Title: Homo sapiens C4B_2 Complement C4-B [A0A0G2JL54]

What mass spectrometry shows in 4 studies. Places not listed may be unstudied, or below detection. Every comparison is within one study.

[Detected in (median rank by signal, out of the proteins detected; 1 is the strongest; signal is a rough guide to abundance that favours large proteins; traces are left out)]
osteoblasts — #660 of 7100 (1 study)
CHME3 cells — #570 of 3800 (1 study)
semen — #1200 of 1800 (1 study)
osteosarcoma cells — #3500 of 7100 (1 study)

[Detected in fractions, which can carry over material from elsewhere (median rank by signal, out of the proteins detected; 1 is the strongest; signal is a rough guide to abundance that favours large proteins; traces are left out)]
Huh7 cells, cytoplasm — #1700 of 5700 (1 study)